**UBL5 Ubiquitin-like protein 5, Gallus gallus**

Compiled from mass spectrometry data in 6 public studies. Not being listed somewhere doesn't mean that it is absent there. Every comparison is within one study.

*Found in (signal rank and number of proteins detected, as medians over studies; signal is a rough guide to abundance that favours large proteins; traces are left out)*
chondrogenic micromass culture: rank 790 of 5900 (1 study)
midbrain: rank 1400 of 5800 (1 study)
brain: rank 2200 of 6300 (1 study)
liver: rank 2800 of 5300 (1 study)
DT40 cells: rank 2700 of 4100 (1 study)

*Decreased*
chondrogenic micromass cultures from chicken embryonic limb bud chondroprogenitor cells; day 15 vs day 1 of chondrogenic culture: 1.7-fold (n=3)
chondrogenic micromass cultures from chicken embryonic limb bud chondroprogenitor cells; day 6 vs day 1 of chondrogenic culture: 1.6-fold (n=3)

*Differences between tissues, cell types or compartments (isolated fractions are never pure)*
Gallus gallus embryo cells; migrasomes (collagen) vs cell body: 1.9-fold lower (n=3)
Gallus gallus embryo cells; migrasomes (trypsin) vs cell body: 2.2-fold lower (n=2)